== Compounds identified in spicy raw tuna with sesame oil ==

A prepared dish of raw tuna dressed with spice and sesame oil was extracted with ethanol. The extract was analysed by reversed-phase liquid chromatography with tandem mass spectrometry in positive ion mode. Compounds were named by matching fragment spectra to reference libraries, so the list is partial. The tuna species was not specified.

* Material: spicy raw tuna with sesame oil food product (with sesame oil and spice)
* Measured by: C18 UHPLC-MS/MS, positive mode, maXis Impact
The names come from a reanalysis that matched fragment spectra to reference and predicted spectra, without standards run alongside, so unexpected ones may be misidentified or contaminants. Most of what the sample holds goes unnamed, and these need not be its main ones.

* 1-beta-D-Glucopyranosyl-tryptophan
* Anserine
* Feruloyltyramine
* Sesamin
* Sinapine
* Tryptophan
* Tyrosine

Sesamin is a lignan characteristic of sesame and comes from the sesame oil. Anserine reflects the fish muscle. Sinapine is a choline ester typical of mustard and other brassica seeds, so it probably comes from a condiment in the dressing.